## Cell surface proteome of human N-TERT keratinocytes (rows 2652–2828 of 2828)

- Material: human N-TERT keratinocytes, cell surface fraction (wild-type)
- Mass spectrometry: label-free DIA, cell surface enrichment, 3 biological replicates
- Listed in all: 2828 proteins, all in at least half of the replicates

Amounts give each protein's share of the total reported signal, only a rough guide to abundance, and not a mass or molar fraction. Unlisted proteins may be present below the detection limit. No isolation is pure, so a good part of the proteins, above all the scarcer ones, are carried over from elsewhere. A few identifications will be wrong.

2652. FAM234B  7.1 ppm, known location: membrane and Golgi
2653. TAPBPL  7.1 ppm, known location: cell membrane and endoplasmic reticulum
2654. IRF2BPL  7 ppm, known location: nucleus
2655. TGFB2  7 ppm, detected in 2 of 3, known location: secreted and extracellular space
2656. ALDH1A1  7 ppm, detected in 2 of 3, known location: cytoplasm and cytosol
2657. XRN1  7 ppm, detected in 2 of 3, known location: cytoplasm
2658. TOR2A  7 ppm, known location: endoplasmic reticulum
2659. PLPP6  6.9 ppm, detected in 2 of 3, known location: endoplasmic reticulum and nucleus
2660. NOMO2  6.9 ppm, known location: endoplasmic reticulum
2661. MTIF2  6.9 ppm, detected in 2 of 3, known location: mitochondrion
2662. AGFG1  6.9 ppm, detected in 2 of 3, known location: nucleus and cytoplasmic vesicle
2663. DCAF1  6.8 ppm, detected in 2 of 3, known location: cytoplasm and nucleus
2664. AGAP3  6.8 ppm, known location: cytoplasm
2665. TBC1D10B  6.8 ppm, known location: cytoplasm and cell membrane
2666. KIF13B  6.7 ppm, detected in 2 of 3, known location: cytoplasm and cytoskeleton
2667. TRIP13  6.7 ppm, detected in 2 of 3
2668. ADAR  6.7 ppm, detected in 2 of 3, known location: cytoplasm and nucleus
2669. TARS1  6.7 ppm, detected in 2 of 3, known location: cytoplasm
2670. NELFE  6.6 ppm, detected in 2 of 3, known location: nucleus and chromosome
2671. SPAG1  6.6 ppm, known location: cytoplasm and dynein axonemal particle
2672. SH3PXD2B/SH3PXD2A  6.6 ppm, known location: cytoplasm and cell projection
2673. NDE1  6.5 ppm, detected in 2 of 3, known location: cytoplasm and cytoskeleton
2674. MAP2K1  6.5 ppm, known location: cytoplasm and cytoskeleton
2675. TRA2A  6.5 ppm, known location: nucleus
2676. AKAP13  6.5 ppm, detected in 2 of 3, known location: cytoplasm and cytosol
2677. ATXN2  6.4 ppm, detected in 2 of 3, known location: cytoplasm
2678. PDS5A  6.3 ppm, known location: nucleus
2679. PEX6  6.3 ppm, known location: cytoplasm and cytosol
2680. FABP5  6.3 ppm, known location: cytoplasm and nucleus
2681. CYRIB  6.3 ppm, known location: membrane and mitochondrion
2682. HNRNPUL2  6.2 ppm, known location: nucleus
2683. SKIC3  6.2 ppm, detected in 2 of 3, known location: cytoplasm and nucleus
2684. PPP6R3  6.2 ppm, known location: cytoplasm and nucleus
2685. FAM83B  6.1 ppm, known location: cytoplasm and membrane
2686. SRP19  6.1 ppm, known location: cytoplasm and nucleus
2687. B3GLCT  6.1 ppm, detected in 2 of 3, known location: endoplasmic reticulum
2688. TBC1D5  6.1 ppm, known location: endosome membrane and cytoplasmic vesicle
2689. PSMB5  6.1 ppm, detected in 2 of 3, known location: cytoplasm and nucleus
2690. SMAD1  6.1 ppm, known location: cytoplasm and nucleus
2691. SLC12A6  6.1 ppm, detected in 2 of 3, known location: cell membrane and basolateral cell membrane
2692. INTS3  6 ppm, known location: nucleus and cytoplasm
2693. RECQL  6 ppm, detected in 2 of 3, known location: nucleus
2694. G3BP2  6 ppm, detected in 2 of 3, known location: cytoplasm and stress granule
2695. VPS41  6 ppm, detected in 2 of 3, known location: endosome membrane and late endosome membrane
2696. GOLGA3  6 ppm, detected in 2 of 3, known location: cytoplasm and Golgi
2697. UBAP2  6 ppm, detected in 2 of 3, known location: nucleus and chromosome
2698. SARAF  5.9 ppm, known location: endoplasmic reticulum
2699. LTN1  5.9 ppm, detected in 2 of 3, known location: cytoplasm and cytosol
2700. KANK1  5.9 ppm, detected in 2 of 3, known location: cytoplasm and cell cortex
2701. ADGRE2  5.9 ppm, known location: cell membrane and cell projection
2702. ATP7A  5.8 ppm, known location: Golgi and cell membrane
2703. PRORP  5.8 ppm, known location: mitochondrion
2704. EDC4  5.7 ppm, known location: cytoplasm and p-body
2705. SMARCC2  5.7 ppm, detected in 2 of 3, known location: nucleus
2706. SF3B6  5.7 ppm, known location: nucleus
2707. HCFC1  5.7 ppm, detected in 2 of 3, known location: cytoplasm and nucleus
2708. DDX23  5.7 ppm, detected in 2 of 3, known location: nucleus and chromosome
2709. MRE11  5.6 ppm, detected in 2 of 3, known location: nucleus and chromosome
2710. ASMTL  5.6 ppm, detected in 2 of 3
2711. GSK3A  5.6 ppm, detected in 2 of 3
2712. PPP1R12C  5.6 ppm, detected in 2 of 3, known location: cytoplasm and cytoskeleton
2713. WAPL  5.6 ppm, detected in 2 of 3, known location: nucleus and chromosome
2714. ABCF1  5.6 ppm, detected in 2 of 3, known location: cytoplasm and nucleus
2715. STK38  5.6 ppm, detected in 2 of 3, known location: nucleus and cytoplasm
2716. USP28  5.5 ppm, known location: nucleus and nucleoplasm
2717. CDK17  5.5 ppm, detected in 2 of 3
2718. SNX2  5.5 ppm, detected in 2 of 3, known location: early endosome membrane and cell projection
2719. WTAP  5.5 ppm, known location: nucleus and nucleoplasm
2720. CAMSAP2  5.5 ppm, detected in 2 of 3, known location: cytoplasm and cytoskeleton
2721. ECPAS  5.4 ppm, detected in 2 of 3, known location: endoplasmic reticulum and endosome
2722. NRBP1  5.4 ppm, detected in 2 of 3, known location: cytoplasm and cell cortex
2723. PMEPA1  5.3 ppm, detected in 2 of 3, known location: early endosome membrane and Golgi
2724. NCAPH  5.3 ppm, detected in 2 of 3, known location: nucleus and cytoplasm
2725. TP63  5.3 ppm, known location: nucleus
2726. PRRC2A  5.3 ppm, detected in 2 of 3, known location: cytoplasm and nucleus
2727. ITGB3  5.3 ppm, detected in 2 of 3, known location: cell membrane and cell projection
2728. SMPD2  5.3 ppm, known location: cell membrane
2729. ZDHHC3  5.3 ppm, known location: Golgi
2730. ABCF2  5.2 ppm, detected in 2 of 3
2731. ATP6V1D  5.2 ppm, detected in 2 of 3, known location: membrane and cytoplasmic vesicle
2732. CEP170B  5.2 ppm, detected in 2 of 3, known location: cytoplasm and cytoskeleton
2733. NPEPL1  5.2 ppm, detected in 2 of 3
2734. WDHD1  5.2 ppm, detected in 2 of 3, known location: nucleus and nucleoplasm
2735. BOP1  5.2 ppm, detected in 2 of 3, known location: nucleus and nucleolus
2736. S100A9  5.1 ppm, detected in 2 of 3, known location: secreted and cytoplasm
2737. RPL9  5.1 ppm, detected in 2 of 3, known location: cytoplasm
2738. TMEM65  5.1 ppm, known location: cell membrane and mitochondrion
2739. THNSL1  5 ppm, detected in 2 of 3
2740. RELA  5 ppm, detected in 2 of 3, known location: nucleus and cytoplasm
2741. FASTKD1  5 ppm, known location: mitochondrion
2742. NOP58  4.9 ppm, known location: nucleus and nucleolus
2743. MAP7D1  4.9 ppm, detected in 2 of 3, known location: cytoplasm and cytoskeleton
2744. ARHGAP21  4.9 ppm, known location: Golgi and cell junction
2745. HRNR  4.8 ppm, detected in 2 of 3, known location: cytoplasmic granule
2746. AP3D1  4.8 ppm, detected in 2 of 3, known location: cytoplasm and Golgi
2747. SART1  4.8 ppm, detected in 2 of 3, known location: nucleus
2748. MMP2  4.7 ppm, detected in 2 of 3, known location: secreted and extracellular space
2749. P3H4  4.5 ppm, detected in 2 of 3, known location: endoplasmic reticulum
2750. TRNT1  4.5 ppm, detected in 2 of 3, known location: mitochondrion and cytoplasm
2751. UBR2  4.5 ppm, known location: nucleus and chromosome
2752. PATJ  4.4 ppm, detected in 2 of 3, known location: cell junction and tight junction
2753. PLXDC2  4.4 ppm, known location: membrane
2754. BCS1L  4.3 ppm, detected in 2 of 3, known location: mitochondrion
2755. MTREX  4.3 ppm, detected in 2 of 3, known location: nucleus and nucleoplasm
2756. PITPNB  4.3 ppm, detected in 2 of 3, known location: Golgi and endoplasmic reticulum
2757. CORO1A  4.2 ppm, detected in 2 of 3, known location: cytoplasm and cytoskeleton
2758. VCPIP1  4.2 ppm, detected in 2 of 3, known location: nucleus and cytoplasm
2759. FEN1  4.2 ppm, detected in 2 of 3, known location: nucleus and nucleolus
2760. RCE1  4.1 ppm, known location: endoplasmic reticulum
2761. THOC3  4.1 ppm, known location: nucleus
2762. SYNCRIP  4.1 ppm, detected in 2 of 3, known location: cytoplasm and microsome
2763. SPRR1A  4 ppm, detected in 2 of 3, known location: cytoplasm
2764. FADS3  4 ppm, detected in 2 of 3, known location: endoplasmic reticulum
2765. SDCBP  4 ppm, detected in 2 of 3, known location: cell junction and focal adhesion
2766. RPRD2  4 ppm, detected in 2 of 3
2767. MTAP  3.9 ppm, detected in 2 of 3, known location: cytoplasm and nucleus
2768. AACS  3.9 ppm, detected in 2 of 3, known location: cytoplasm and cytosol
2769. LONP2  3.8 ppm, known location: peroxisome
2770. CHD1  3.8 ppm, detected in 2 of 3, known location: nucleus and cytoplasm
2771. PIGO  3.8 ppm, known location: endoplasmic reticulum
2772. SEPTIN10  3.8 ppm, detected in 2 of 3, known location: cytoplasm and cytoskeleton
2773. MPST  3.8 ppm, detected in 2 of 3, known location: cytoplasm and mitochondrion
2774. PEDS1  3.8 ppm, detected in 2 of 3, known location: endoplasmic reticulum
2775. SMO  3.7 ppm, known location: cell membrane and cell projection
2776. IRF6  3.7 ppm, detected in 2 of 3, known location: nucleus and cytoplasm
2777. LARP4B  3.6 ppm, detected in 2 of 3, known location: cytoplasm and cytosol
2778. MMAA  3.6 ppm, detected in 2 of 3, known location: mitochondrion and cytoplasm
2779. PLD2  3.6 ppm, known location: cell membrane
2780. HPRT1  3.5 ppm, detected in 2 of 3, known location: cytoplasm
2781. PTPRD  3.4 ppm, detected in 2 of 3, known location: membrane
2782. RBM17  3.4 ppm, detected in 2 of 3, known location: nucleus
2783. SHROOM2  3.4 ppm, detected in 2 of 3, known location: apical cell membrane and cell junction
2784. USP47  3.4 ppm, known location: cytoplasm
2785. BIRC6  3.4 ppm, detected in 2 of 3, known location: Golgi and endosome
2786. CNPY4  3.3 ppm, detected in 2 of 3, known location: secreted
2787. PTPN3  3.3 ppm, detected in 2 of 3, known location: cell membrane and cytoplasm
2788. SLC4A1AP  3.2 ppm, detected in 2 of 3, known location: nucleus and cytoplasm
2789. DENND4C  3.2 ppm, known location: cytoplasmic vesicle membrane and cell membrane
2790. GRPEL2  3.2 ppm, detected in 2 of 3, known location: mitochondrion
2791. DMXL2  3.2 ppm, detected in 2 of 3, known location: cytoplasmic vesicle and secretory vesicle
2792. FLG2  3.1 ppm, detected in 2 of 3, known location: cytoplasm and cytoplasmic granule
2793. KANK2  3.1 ppm, known location: cytoplasm and mitochondrion
2794. RELCH  3.1 ppm, known location: recycling endosome and Golgi
2795. CSTF1  3 ppm, detected in 2 of 3, known location: nucleus
2796. GLB1  3 ppm, detected in 2 of 3, known location: lysosome and cytoplasm
2797. RDX  2.9 ppm, detected in 2 of 3, known location: cell membrane and cytoplasm
2798. HNRNPDL  2.9 ppm, detected in 2 of 3, known location: nucleus and cytoplasm
2799. KIAA1671  2.9 ppm, detected in 2 of 3
2800. EMC7  2.8 ppm, detected in 2 of 3, known location: endoplasmic reticulum
2801. GOLT1B  2.8 ppm, detected in 2 of 3, known location: Golgi
2802. ILF2  2.7 ppm, detected in 2 of 3, known location: nucleus and nucleolus
2803. ERCC2  2.7 ppm, detected in 2 of 3, known location: nucleus and cytoplasm
2804. SLC43A2  2.7 ppm, detected in 2 of 3, known location: cell membrane and basolateral cell membrane
2805. ZC3H4  2.6 ppm, detected in 2 of 3, known location: chromosome
2806. PARP14  2.5 ppm, detected in 2 of 3, known location: nucleus and cytoplasm
2807. ADD3  2.3 ppm, detected in 2 of 3, known location: cytoplasm and cytoskeleton
2808. AMACR  2.3 ppm, detected in 2 of 3, known location: peroxisome and mitochondrion
2809. USP19  2.3 ppm, detected in 2 of 3, known location: endoplasmic reticulum
2810. PPP2R5E  2.2 ppm, known location: cytoplasm
2811. DOCK6  2.2 ppm, detected in 2 of 3, known location: cytoplasm and perinuclear region
2812. TPST1  2.1 ppm, detected in 2 of 3, known location: Golgi
2813. ZC3H18  2.1 ppm, known location: nucleus
2814. MAST4  2.1 ppm, detected in 2 of 3, known location: cytoplasm
2815. FKBP15  2.1 ppm, detected in 2 of 3, known location: cytoplasm and cell projection
2816. PURB  2 ppm, detected in 2 of 3, known location: nucleus
2817. USP32  2 ppm, detected in 2 of 3, known location: Golgi
2818. DICER1  2 ppm, detected in 2 of 3, known location: cytoplasm and perinuclear region
2819. PLBD2  1.9 ppm, detected in 2 of 3, known location: lysosome
2820. LANCL2  1.9 ppm, known location: nucleus and cytoplasm
2821. TMEM184B  1.8 ppm, detected in 2 of 3, known location: membrane
2822. IGF2BP3  1.8 ppm, detected in 2 of 3, known location: nucleus and cytoplasm
2823. TGFB1I1  1.7 ppm, detected in 2 of 3, known location: cell junction and focal adhesion
2824. PRPSAP1  1.6 ppm, detected in 2 of 3
2825. PRMT9  1.5 ppm, detected in 2 of 3, known location: cytoplasm
2826. ATP6V0A2  1.4 ppm, detected in 2 of 3, known location: cell membrane and endosome membrane
2827. RGMA  1.4 ppm, detected in 2 of 3, known location: cell membrane
2828. ILKAP  1.1 ppm, detected in 2 of 3, known location: cytoplasm